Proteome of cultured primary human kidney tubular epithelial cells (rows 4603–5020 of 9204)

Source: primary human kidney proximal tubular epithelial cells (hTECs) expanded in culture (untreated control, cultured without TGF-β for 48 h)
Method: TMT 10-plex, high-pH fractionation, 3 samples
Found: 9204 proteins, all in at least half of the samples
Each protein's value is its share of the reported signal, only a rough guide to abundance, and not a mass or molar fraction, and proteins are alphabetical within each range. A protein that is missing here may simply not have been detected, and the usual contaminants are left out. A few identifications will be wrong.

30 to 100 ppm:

| gene name | protein |
| --- | --- |
| ABCC10 | ATP-binding cassette sub-family C member 10 |
| ACAD8 | Isobutyryl-CoA dehydrogenase, mitochondrial |
| ACOT8 | Acyl-coenzyme A thioesterase 8 |
| ACYP2 | Acylphosphatase-2 |
| ADGRE5 | Adhesion G protein-coupled receptor E5 |
| AGPAT1 | 1-acyl-sn-glycerol-3-phosphate acyltransferase alpha |
| AGTRAP | Type-1 angiotensin II receptor-associated protein |
| AK6 | Adenylate kinase isoenzyme 6 |
| ALAD | Delta-aminolevulinic acid dehydratase |
| AMOTL2 | Angiomotin-like protein 2 |
| ANKRD27 | Ankyrin repeat domain-containing protein 27 |
| ANKRD28 | Serine/threonine-protein phosphatase 6 regulatory ankyrin repeat subunit A |
| APBB1IP | Amyloid beta A4 precursor protein-binding family B member 1-interacting protein |
| ARHGEF18 | Rho guanine nucleotide exchange factor 18 |
| ARK2N | Protein ARK2N |
| ARPP19 | cAMP-regulated phosphoprotein 19 |
| ATP11B | Phospholipid-transporting ATPase IF |
| ATP13A2 | Polyamine-transporting ATPase 13A2 |
| AUP1 | Lipid droplet-regulating VLDL assembly factor AUP1 |
| AVL9 | Late secretory pathway protein AVL9 homolog |
| BBS9 | Protein PTHB1 |
| BCAS3 | BCAS3 microtubule associated cell migration factor |
| BCKDHB | 2-oxoisovalerate dehydrogenase subunit beta, mitochondrial |
| BLOC1S5 | Biogenesis of lysosome-related organelles complex 1 subunit 5 |
| BMPR2 | Bone morphogenetic protein receptor type-2 |
| BORCS5 | BLOC-1-related complex subunit 5 |
| BORCS6 | BLOC-1-related complex subunit 6 |
| BST1 | ADP-ribosyl cyclase/cyclic ADP-ribose hydrolase 2 |
| C11orf54 | Ester hydrolase C11orf54 |
| C18orf21 | UPF0711 protein C18orf21 |
| C18orf32 | UPF0729 protein C18orf32 |
| C3orf38 | Uncharacterized protein C3orf38 |
| CAMLG | Guided entry of tail-anchored proteins factor CAMLG |
| CAPN5 | Calpain-5 |
| CASP4 | Caspase-4 |
| CD276 | CD276 antigen |
| CD99 | CD99 antigen |
| CDK17 | Cyclin-dependent kinase 17 |
| CDK2 | Cyclin-dependent kinase 2 |
| CDK5RAP1 | Mitochondrial tRNA methylthiotransferase CDK5RAP1 |
| CDK5RAP2 | CDK5 regulatory subunit-associated protein 2 |
| CDK7 | Cyclin-dependent kinase 7 |
| CEP41 | Centrosomal protein of 41 kDa |
| CFAP36 | Cilia- and flagella-associated protein 36 |
| CHPF | Chondroitin sulfate synthase 2 |
| CIR1 | Corepressor interacting with RBPJ 1 |
| CLPTM1L | Lipid scramblase CLPTM1L |
| CMTR2 | Cap-specific mRNA (nucleoside-2'-O-)-methyltransferase 2 |
| CNOT10 | CCR4-NOT transcription complex subunit 10 |
| CNOT9 | CCR4-NOT transcription complex subunit 9 |
| COPS8 | COP9 signalosome complex subunit 8 |
| CORO2B | Coronin-2B |
| CSGALNACT2 | Chondroitin sulfate N-acetylgalactosaminyltransferase 2 |
| CYGB | Cytoglobin |
| CYLD | Ubiquitin carboxyl-terminal hydrolase CYLD |
| DAAM2 | Disheveled-associated activator of morphogenesis 2 |
| DAXX | Death domain-associated protein 6 |
| DCAF7 | DDB1- and CUL4-associated factor 7 |
| DCUN1D5 | DCN1-like protein 5 |
| DDA1 | DET1- and DDB1-associated protein 1 |
| DDX51 | ATP-dependent RNA helicase DDX51 |
| DDX55 | ATP-dependent RNA helicase DDX55 |
| DHRS1 | Dehydrogenase/reductase SDR family member 1 |
| DIP2C | Disco-interacting protein 2 homolog C |
| DMTN | Dematin |
| DNAJC17 | DnaJ homolog subfamily C member 17 |
| DUSP12 | Dual specificity protein phosphatase 12 |
| ECD | Protein ecdysoneless homolog |
| EDRF1 | Erythroid differentiation-related factor 1 |
| EEF1A2 | Elongation factor 1-alpha 2 |
| ENOSF1 | Mitochondrial enolase superfamily member 1 |
| ERICH5 | Glutamate-rich protein 5 |
| EVI5L | EVI5-like protein |
| FAM118B | Protein FAM118B |
| FAM177A1 | Protein FAM177A1 |
| FAM195B | Protein FAM195B |
| FAR1 | Fatty acyl-CoA reductase 1 |
| FARS2 | Phenylalanine--tRNA ligase, mitochondrial |
| FASTKD1 | FAST kinase domain-containing protein 1, mitochondrial |
| FCSK | L-fucose kinase |
| FZD6 | Frizzled-6 |
| GAB1 | GRB2-associated-binding protein 1 |
| GABARAP | Gamma-aminobutyric acid receptor-associated protein |
| GABARAPL2 | Gamma-aminobutyric acid receptor-associated protein-like 2 |
| GALNT3 | Polypeptide N-acetylgalactosaminyltransferase 3 |
| GAPDHS | Glyceraldehyde-3-phosphate dehydrogenase, testis-specific |
| GLCE | D-glucuronyl C5-epimerase |
| GMIP | GEM-interacting protein |
| GOLPH3L | Golgi phosphoprotein 3-like |
| GPR108 | Protein GPR108 |
| GPT2 | Alanine aminotransferase 2 |
| GTF3C3 | General transcription factor 3C polypeptide 3 |
| GTPBP1 | GTP-binding protein 1 |
| GTPBP2 | GTP-binding protein 2 |
| HAUS6 | HAUS augmin-like complex subunit 6 |
| HAX1 | HCLS1-associated protein X-1 |
| HDDC2 | 5'-deoxynucleotidase HDDC2 |
| HDHD3 | Haloacid dehalogenase-like hydrolase domain-containing protein 3 |
| HMGCR | 3-hydroxy-3-methylglutaryl-coenzyme A reductase |
| HPS5 | BLOC-2 complex member HPS5 |
| HSF1 | Heat shock factor protein 1 |
| HSP90AB2P | Putative heat shock protein HSP 90-beta 2 |
| IFT122 | Intraflagellar transport protein 122 homolog |
| IFT56 | Intraflagellar transport protein 56 |
| IGF1R | Tyrosine-protein kinase receptor |
| IMP4 | U3 small nucleolar ribonucleoprotein protein IMP4 |
| INPP5A | Type I inositol 1,4,5-trisphosphate 5-phosphatase |
| INTS10 | Integrator complex subunit 10 |
| INTS11 | Integrator complex subunit 11 |
| IRAK1 | Interleukin-1 receptor-associated kinase 1 |
| ISG20L2 | Interferon-stimulated 20 kDa exonuclease-like 2 |
| ISOC2 | Isochorismatase domain-containing protein 2, mitochondrial |
| ITM2B | Integral membrane protein 2B |
| JMY | Junction-mediating and -regulatory protein |
| KCTD12 | BTB/POZ domain-containing protein KCTD12 |
| KEAP1 | Kelch-like ECH-associated protein 1 |
| KHDC4 | KH homology domain-containing protein 4 |
| KLHL11 | Kelch-like protein 11 |
| KRI1 | Protein KRI1 homolog |
| L2HGDH | L-2-hydroxyglutarate dehydrogenase, mitochondrial |
| LARP6 | La-related protein 6 |
| LHPP | Phospholysine phosphohistidine inorganic pyrophosphate phosphatase |
| LIG1 | DNA ligase 1 |
| LIMK1 | LIM domain kinase 1 |
| LIX1L | LIX1-like protein |
| LRRN4 | Leucine-rich repeat neuronal protein 4 |
| LSM12 | Protein LSM12 |
| LSM2 | U6 snRNA-associated Sm-like protein LSm2 |
| LYST | Lysosomal-trafficking regulator |
| MAN2C1 | Alpha-mannosidase 2C1 |
| MARCHF5 | E3 ubiquitin-protein ligase MARCHF5 |
| MARF1 | Meiosis regulator and mRNA stability factor 1 |
| MARVELD2 | MARVEL domain-containing protein 2 |
| MAST2 | Microtubule-associated serine/threonine-protein kinase 2 |
| MAX | Protein max |
| MED4 | Mediator of RNA polymerase II transcription subunit 4 |
| METTL16 | RNA N(6)-adenosine-methyltransferase METTL16 |
| METTL2B | tRNA N(3)-cytidine methyltransferase METTL2B |
| METTL9 | Protein-L-histidine N-pros-methyltransferase |
| MGAT4B | Alpha-1,3-mannosyl-glycoprotein 4-beta-N-acetylglucosaminyltransferase B |
| MGMT | Methylated-DNA--protein-cysteine methyltransferase |
| Mgu | Uroporphyrinogen-III synthase |
| MME | Neprilysin |
| MPG | DNA-3-methyladenine glycosylase |
| MRPL14 | Large ribosomal subunit protein uL14m |
| MRPL21 | Large ribosomal subunit protein bL21m |
| MSMO1 | Methylsterol monooxygenase 1 |
| MT-ATP6 | ATP synthase F(0) complex subunit a |
| MT1E | Metallothionein-1E |
| MTM1 | Myotubularin |
| MTX3 | Metaxin-3 |
| MVK | Mevalonate kinase |
| NAV3 | Neuron navigator 3 |
| NDUFB11 | NADH dehydrogenase [ubiquinone] 1 beta subcomplex subunit 11, mitochondrial |
| NDUFB7 | NADH dehydrogenase [ubiquinone] 1 beta subcomplex subunit 7 |
| NDUFS4 | NADH dehydrogenase [ubiquinone] iron-sulfur protein 4, mitochondrial |
| NELFA | Negative elongation factor A |
| NELFE | Negative elongation factor E |
| NR2F2 | COUP transcription factor 2 |
| NSD3 | Histone-lysine N-methyltransferase NSD3 |
| NT5C3A | Cytosolic 5'-nucleotidase 3A |
| OCC1 | Overexpressed in colon carcinoma 1 protein |
| ORC2 | Origin recognition complex subunit 2 |
| ORC3 | Origin recognition complex subunit 3 |
| ORC4 | Origin recognition complex subunit 4 |
| PAFAH2 | Platelet-activating factor acetylhydrolase 2, cytoplasmic |
| PDCD2L | Programmed cell death protein 2-like |
| PDK2 | [Pyruvate dehydrogenase (acetyl-transferring)] kinase isozyme 2, mitochondrial |
| PHC2 | Polyhomeotic-like protein 2 |
| PIH1D1 | PIH1 domain-containing protein 1 |
| PIR | Pirin |
| PISD | Phosphatidylserine decarboxylase proenzyme, mitochondrial |
| PLEK2 | Pleckstrin-2 |
| PLEKHF2 | Pleckstrin homology domain-containing family F member 2 |
| PLSCR1 | Phospholipid scramblase 1 |
| PLXNA3 | Plexin-A3 |
| PNO1 | RNA-binding protein PNO1 |
| POLR2E | DNA-directed RNA polymerases I, II, and III subunit RPABC1 |
| POLR3E | DNA-directed RNA polymerase III subunit RPC5 |
| POM121C | Nuclear envelope pore membrane protein POM 121C |
| PPIL2 | RING-type E3 ubiquitin-protein ligase PPIL2 |
| PPP2R5A | Serine/threonine-protein phosphatase 2A 56 kDa regulatory subunit alpha isoform |
| PPP2R5B | Serine/threonine-protein phosphatase 2A 56 kDa regulatory subunit beta isoform |
| PPP2R5E | Serine/threonine-protein phosphatase 2A 56 kDa regulatory subunit epsilon isoform |
| PRKAB2 | 5'-AMP-activated protein kinase subunit beta-2 |
| PRKACB | cAMP-dependent protein kinase catalytic subunit beta |
| PRKRIP1 | PRKR-interacting protein 1 |
| PRSS23 | Serine protease 23 |
| PTGR3 | Prostaglandin reductase 3 |
| PTPRD | Receptor-type tyrosine-protein phosphatase delta |
| PTRHD1 | Putative peptidyl-tRNA hydrolase PTRHD1 |
| RAB27A | Ras-related protein Rab-27A |
| RABEPK | Rab9 effector protein with kelch motifs |
| RALGAPA1 | Ral GTPase-activating protein subunit alpha-1 |
| RANBP9 | Ran-binding protein 9 |
| RBM33 | RNA-binding protein 33 |
| RBM42 | RNA-binding protein 42 |
| RBM45 | RNA-binding protein 45 |
| RBM47 | RNA-binding protein 47 |
| RC3H1 | Roquin-1 |
| RFC3 | Replication factor C subunit 3 |
| RGS3 | Regulator of G-protein signaling 3 |
| RIDA | 2-iminobutanoate/2-iminopropanoate deaminase |
| RIMOC1 | RAB7A-interacting MON1-CCZ1 complex subunit 1 |
| RIN1 | Ras and Rab interactor 1 |
| RNASEH2B | Ribonuclease H2 subunit B |
| RPAP2 | Putative RNA polymerase II subunit B1 CTD phosphatase RPAP2 |
| RPP30 | Ribonuclease P protein subunit p30 |
| RPS6KA4 | Ribosomal protein S6 kinase alpha-4 |
| RPUSD4 | Pseudouridylate synthase RPUSD4, mitochondrial |
| SASH1 | SAM and SH3 domain-containing protein 1 |
| SBNO1 | Protein strawberry notch homolog 1 |
| SCRN2 | Secernin-2 |
| SELENOM | Selenoprotein M |
| SELENOO | Protein adenylyltransferase SelO, mitochondrial |
| SENP3 | Sentrin-specific protease 3 |
| SENP6 | Sentrin-specific protease 6 |
| SEPTIN6 | Septin-6 |
| SESTD1 | SEC14 domain and spectrin repeat-containing protein 1 |
| SF3B4 | Splicing factor 3B subunit 4 |
| SF3B5 | Splicing factor 3B subunit 5 |
| SHPK | Sedoheptulokinase |
| SLC25A16 | Solute carrier family 25 member 16 |
| SLC33A1 | Acetyl-coenzyme A transporter 1 |
| SLC39A10 | Zinc transporter ZIP10 |
| SLC39A14 | Metal cation symporter ZIP14 |
| SLC8A1 | Sodium/calcium exchanger 1 |
| SMAP | Small acidic protein |
| SMAP2 | Stromal membrane-associated protein 2 |
| SMG5 | Nonsense-mediated mRNA decay factor SMG5 |
| SMNDC1 | Survival of motor neuron-related-splicing factor 30 |
| SNX14 | Sorting nexin-14 |
| SNX33 | Sorting nexin-33 |
| SPINT1 | Kunitz-type protease inhibitor 1 |
| SPINT2 | Kunitz-type protease inhibitor 2 |
| SPPL2A | Signal peptide peptidase-like 2A |
| STK33 | Serine/threonine-protein kinase 33 |
| STX10 | Syntaxin-10 |
| SYVN1 | E3 ubiquitin-protein ligase synoviolin |
| TCP11L1 | T-complex protein 11-like protein 1 |
| TDP1 | Tyrosyl-DNA phosphodiesterase 1 |
| TERF2 | Telomeric repeat-binding factor 2 |
| TGS1 | Trimethylguanosine synthase |
| THBS2 | Thrombospondin-2 |
| THBS3 | Thrombospondin-3 |
| TK2 | Thymidine kinase 2, mitochondrial |
| TMA16 | Translation machinery-associated protein 16 |
| TMEM179B | Transmembrane protein 179B |
| TMEM200A | Transmembrane protein 200A |
| TMEM201 | Transmembrane protein 201 |
| TMEM205 | Transmembrane protein 205 |
| TMEM33 | Transmembrane protein 33 |
| TMEM63A | Mechanosensitive cation channel TMEM63A |
| TMSB10 | Thymosin beta-10 |
| TOP3B | DNA topoisomerase 3-beta-1 |
| TPD52L1 | Tumor protein D53 |
| TRABD | TraB domain-containing protein |
| TRAPPC5 | Trafficking protein particle complex subunit 5 |
| TRMT112 | Multifunctional methyltransferase subunit TRM112-like protein |
| TSPAN3 | Tetraspanin-3 |
| TSTD1 | Thiosulfate:glutathione sulfurtransferase |
| TTC9C | Tetratricopeptide repeat protein 9C |
| TUBB4A | Tubulin beta-4A chain |
| TUT4 | Terminal uridylyltransferase 4 |
| UBAC1 | Ubiquitin-associated domain-containing protein 1 |
| UBAP2 | Ubiquitin-associated protein 2 |
| UBE3B | Ubiquitin-protein ligase E3B |
| UBN1 | Ubinuclein-1 |
| UIMC1 | BRCA1-A complex subunit RAP80 |
| UNK | RING finger protein unkempt homolog |
| UPF3B | Regulator of nonsense transcripts 3B |
| URI1 | Unconventional prefoldin RPB5 interactor 1 |
| USP33 | Ubiquitin carboxyl-terminal hydrolase 33 |
| UXT | Protein UXT |
| VKORC1L1 | Vitamin K epoxide reductase complex subunit 1-like protein 1 |
| VMA12 | Vacuolar ATPase assembly protein VMA12 |
| VRK2 | Serine/threonine-protein kinase VRK2 |
| VTI1B | Vesicle transport through interaction with t-SNAREs homolog 1B |
| WBP2 | WW domain-binding protein 2 |
| WDR24 | GATOR2 complex protein WDR24 |
| WIZ | Protein Wiz |
| WWC3 | Protein WWC3 |
| ZC3HAV1L | Zinc finger CCCH-type antiviral protein 1-like |
| ZGPAT | Zinc finger CCCH-type with G patch domain-containing protein |
| ZNF318 | Zinc finger protein 318 |
| ZNG1B | Zinc-regulated GTPase metalloprotein activator 1B |
| ZNHIT6 | Box C/D snoRNA protein 1 |
| ZYG11B | Protein zyg-11 homolog B |

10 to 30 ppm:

| gene name | description |
| --- | --- |
| ABTB2 | Ankyrin repeat and BTB/POZ domain-containing protein 2 |
| ACP6 | Lysophosphatidic acid phosphatase type 6 |
| ALDH1A3 | Retinaldehyde dehydrogenase 3 |
| ANAPC4 | Anaphase-promoting complex subunit 4 |
| ANTXR1 | Anthrax toxin receptor 1 |
| AP4M1 | AP-4 complex subunit mu-1 |
| APCDD1L | Protein APCDD1-like |
| APOO | MICOS complex subunit MIC26 |
| ARHGAP31 | Rho GTPase-activating protein 31 |
| ARID2 | AT-rich interactive domain-containing protein 2 |
| ARL2BP | ADP-ribosylation factor-like protein 2-binding protein |
| CA13 | Carbonic anhydrase 13 |
| CARD19 | Caspase recruitment domain-containing protein 19 |
| CDH11 | Cadherin-11 |
| CDR2 | Cerebellar degeneration-related protein 2 |
| CEP131 | Centrosomal protein of 131 kDa |
| CHLSN | Protein cholesin |
| CHMP7 | Charged multivesicular body protein 7 |
| CIAO3 | Cytosolic iron-sulfur assembly component 3 |
| CMTM3 | CKLF-like MARVEL transmembrane domain-containing protein 3 |
| COIL | Coilin |
| COX14 | Cytochrome c oxidase assembly protein COX14 |
| COX7B | Cytochrome c oxidase subunit 7B, mitochondrial |
| CPSF4 | Cleavage and polyadenylation specificity factor subunit 4 |
| CRABP2 | Cellular retinoic acid-binding protein 2 |
| CTHRC1 | Collagen triple helix repeat-containing protein 1 |
| CYB5R4 | Cytochrome b5 reductase 4 |
| CYP27A1 | Sterol 26-hydroxylase, mitochondrial |
| DAZAP1 | DAZ-associated protein 1 |
| DCUN1D3 | DCN1-like protein 3 |
| DDX28 | Probable ATP-dependent RNA helicase DDX28 |
| DERL1 | Derlin-1 |
| DOHH | Deoxyhypusine hydroxylase |
| DR1 | Protein Dr1 |
| DUT | Deoxyuridine 5'-triphosphate nucleotidohydrolase, mitochondrial |
| EI24 | Etoposide-induced protein 2.4 homolog |
| ELP4 | Elongator complex protein 4 |
| EPB41 | Protein 4.1 |
| EPB41L5 | Band 4.1-like protein 5 |
| ERCC5 | DNA repair protein-complementing XP-G cells |
| ERCC6 | DNA excision repair protein ERCC-6 |
| ERI1 | 3'-5' exoribonuclease 1 |
| EXOSC3 | Exosome complex component RRP40 |
| FAM210A | Protein FAM210A |
| GCFC2 | Intron Large complex component GCFC2 |
| GET4 | Golgi to ER traffic protein 4 homolog |
| GLRX | Glutaredoxin-1 |
| GLRX5 | Glutaredoxin-related protein 5, mitochondrial |
| GPNMB | Transmembrane glycoprotein NMB |
| GPR107 | G protein-coupled receptor 107, isoform CRA_c |
| H3-3A | Histone H3.3 |
| HACD2 | Very-long-chain (3R)-3-hydroxyacyl-CoA dehydratase 2 |
| HSD17B7 | 3-keto-steroid reductase/17-beta-hydroxysteroid dehydrogenase 7 |
| HYI | Putative hydroxypyruvate isomerase |
| ICA1 | Islet cell autoantigen 1 |
| IFFO2 | Intermediate filament family orphan 2 |
| IMUP | Immortalization up-regulated protein |
| INTS12 | Integrator complex subunit 12 |
| IRF3 | Interferon regulatory factor 3 |
| ISY1 | Pre-mRNA-splicing factor ISY1 homolog |
| ITPRIP | Inositol 1,4,5-trisphosphate receptor-interacting protein |
| KCMF1 | E3 ubiquitin-protein ligase KCMF1 |
| KIAA0319L | Dyslexia-associated protein KIAA0319-like protein |
| MAGED4 | Melanoma-associated antigen D4 |
| MAP3K5 | Mitogen-activated protein kinase kinase kinase 5 |
| MAPK7 | Mitogen-activated protein kinase 7 |
| MAPKAP1 | Target of rapamycin complex 2 subunit MAPKAP1 |
| MCUR1 | Mitochondrial calcium uniporter regulator 1 |
| MEN1 | Menin |
| METTL5 | rRNA N(6)-adenosine-methyltransferase METTL5 |
| MID1 | E3 ubiquitin-protein ligase Midline-1 |
| MOCOS | Molybdenum cofactor sulfurase |
| MRPL16 | Large ribosomal subunit protein uL16m |
| MRPL32 | Large ribosomal subunit protein bL32m |
| MTA3 | Metastasis-associated protein MTA3 |
| MYD88 | Myeloid differentiation primary response protein MyD88 |
| NEDD9 | Enhancer of filamentation 1 |
| NFIC | Nuclear factor 1 C-type |
| NFKBIB | NF-kappa-B inhibitor beta |
| NOP53 | Ribosome biogenesis protein NOP53 |
| NUDT16 | U8 snoRNA-decapping enzyme |
| NUP58 | Nucleoporin p58/p45 |
| P2RX4 | P2X purinoceptor 4 |
| PARL | Presenilin-associated rhomboid-like protein, mitochondrial |
| PARS2 | Probable proline--tRNA ligase, mitochondrial |
| PCIF1 | mRNA (2'-O-methyladenosine-N(6)-)-methyltransferase |
| PDLIM3 | PDZ and LIM domain protein 3 |
| PHLDA1 | Pleckstrin homology-like domain family A member 1 |
| PIGK | GPI-anchor transamidase |
| PLD2 | Phospholipase D2 |
| PPP1R9A | Neurabin-1 |
| PRTFDC1 | Phosphoribosyltransferase domain-containing protein 1 |
| PTPRA | Receptor-type tyrosine-protein phosphatase alpha |
| PUDP | Pseudouridine-5'-phosphatase |
| RCC1L | RCC1-like G exchanging factor-like protein |
| RMND5A | E3 ubiquitin-protein transferase RMND5A |
| RPRD1A | Regulation of nuclear pre-mRNA domain-containing protein 1A |
| SHARPIN | Sharpin |
| SHB | SH2 domain-containing adapter protein B |
| SIRT5 | NAD-dependent protein deacylase sirtuin-5, mitochondrial |
| SLC16A7 | Monocarboxylate transporter 2 |
| SLC35A4 | SLC35A4 upstream open reading frame protein |
| SLC9A1 | Sodium/hydrogen exchanger 1 |
| SLFN11 | Schlafen family member 11 |
| SNRPF | Small nuclear ribonucleoprotein F |
| SNRPG | Small nuclear ribonucleoprotein G |
| SPIRE1 | Protein spire homolog 1 |
| SULT1A1 | Sulfotransferase 1A1 |
| TANK | TRAF family member-associated NF-kappa-B activator |
| TBC1D1 | TBC1 domain family member 1 |
| TCAF2 | TRPM8 channel-associated factor 2 |
| TEAD3 | Transcriptional enhancer factor TEF-5 |
| TFCP2 | Alpha-globin transcription factor CP2 |
| TIA1 | Nucleolysin TIA-1 isoform p40 |
| TMEM209 | Transmembrane protein 209 |
| TNRC6A | Trinucleotide repeat-containing gene 6A protein |
| TTC12 | Tetratricopeptide repeat protein 12 |
| TTC13 | Tetratricopeptide repeat protein 13 |
| TVP23B | Golgi apparatus membrane protein TVP23 homolog |
| UBL3 | Ubiquitin-like protein 3 |
| UQCC1 | Ubiquinol-cytochrome c reductase complex assembly factor 1 |
| USP22 | Ubiquitin carboxyl-terminal hydrolase 22 |
| VKORC1 | Vitamin K epoxide reductase complex subunit 1 |
| WDCP | WD repeat and coiled-coil-containing protein |
| WDR45 | WD repeat domain phosphoinositide-interacting protein 4 |
| WIPF1 | WAS/WASL-interacting protein family member 1 |
| XPR1 | Solute carrier family 53 member 1 |
| ZDHHC17 | Palmitoyltransferase ZDHHC17 |
| ZKSCAN1 | Zinc finger protein with KRAB and SCAN domains 1 |
| ZKSCAN8 | Zinc finger protein with KRAB and SCAN domains 8 |